== GME-1 GDP-mannose 3,5-epimerase 1 in Oryza sativa [A3C4S4] ==

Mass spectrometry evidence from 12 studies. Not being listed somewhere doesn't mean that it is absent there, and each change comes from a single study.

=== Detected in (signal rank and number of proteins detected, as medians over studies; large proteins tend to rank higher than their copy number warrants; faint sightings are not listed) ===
* seedling; #180 of 4200 (1 study)
* leaf; #250 of 4500 (8 studies, middle half 160 to 460)
* leaf (Oryza sativa with Magnaporthe oryzae); #180 of 2300 (1 study)
* shoot (Oryza sativa with Rhizoctonia solani); #370 of 4300 (1 study)
* shoot; #380 of 4300 (1 study)
* leaf (Oryza sativa with Schizotetranychus oryzae); #220 of 510 (1 study)
* cultured cells; #960 of 1900 (1 study)
* anther; #1100 of 1700 (1 study)
* seed; #2400 of 6000 (1 study)

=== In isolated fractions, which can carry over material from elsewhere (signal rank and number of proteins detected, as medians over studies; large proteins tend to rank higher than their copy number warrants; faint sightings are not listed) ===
* shoot, extracellular vesicles; #560 of 3900 (1 study)
* shoot, extracellular vesicles (Oryza sativa with Rhizoctonia solani); #620 of 3300 (1 study)

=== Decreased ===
* leaves of greenhouse-grown Oryza sativa cv. Nipponbare plants; Schizotetranychus oryzae infestation vs control: 1.5x (n=3)

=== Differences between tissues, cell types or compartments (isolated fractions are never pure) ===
* Oryza sativa; seed vs leaf: 7.5x lower (n=3)